# SMARCA4 (SWI/SNF related, matrix associated, actin dependent regulator of chromatin, subfamily a, member 4), Sus scrofa

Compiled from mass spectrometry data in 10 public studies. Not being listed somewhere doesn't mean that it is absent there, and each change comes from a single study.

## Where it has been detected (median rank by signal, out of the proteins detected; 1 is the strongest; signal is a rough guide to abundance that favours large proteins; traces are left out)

granulosa cells  rank 380 of 3100 (1 study)
pancreatic ductal organoids  rank 1900 of 8300 (1 study)
endometrium  rank 1900 of 5100 (1 study)
lung  rank 2100 of 6100 (1 study)
anterior pituitary cells  rank 2200 of 6400 (1 study)
proximal colon  rank 1600 of 3500 (1 study)
pancreas  rank 2500 of 6500 (2 studies, 2200 to 2800)
airway leukocytes  rank 1600 of 2400 (1 study)
cecum  rank 2000 of 3500 (1 study)
ileum  rank 2100 of 3300 (1 study)

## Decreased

6 months vs 0 months old, small-body Lijiang pigs, in longissimus dorsi muscle of small-body Lijiang pigs: 2.3-fold (n=3)